**Methylglutaconyl-mitochondrial (ROHU_010417) in Labeo rohita**

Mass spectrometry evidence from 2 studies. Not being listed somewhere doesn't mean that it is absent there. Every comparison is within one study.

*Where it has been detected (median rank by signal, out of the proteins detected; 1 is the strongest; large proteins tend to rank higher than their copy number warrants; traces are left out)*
  kidney (Labeo rohita with Edwardsiella tarda)  rank 250 of 660 (1 study)
  kidney  rank 470 of 820 (1 study)
  intestine  rank 1100 of 2000 (1 study)